Undecaprenyl phosphate-alpha-4-amino-4-deoxy-L-arabinose arabinosyl transferase (arnT), Pseudomonas aeruginosa [Q9HY61]

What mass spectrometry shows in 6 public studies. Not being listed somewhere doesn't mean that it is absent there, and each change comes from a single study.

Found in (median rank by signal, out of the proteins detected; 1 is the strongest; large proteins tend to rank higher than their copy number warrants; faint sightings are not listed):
- cultured cells (Pseudomonas aeruginosa with Pseudomonas phage WCHPA-P1) [no. 920 of 3400 (1 study)]
- cultured cells [no. 2400 of 3800 (3 studies, 1100 to 2600)]

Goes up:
- chlorhexidine-adapted strain vs parent strain, in 24 h biofilms of Pseudomonas aeruginosa clinical isolate (parent strain): 14x (n=3)

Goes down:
- 10 h vs 1 h of growth, in Pseudomonas aeruginosa PA14 liquid cultures: 3.4x (n=4)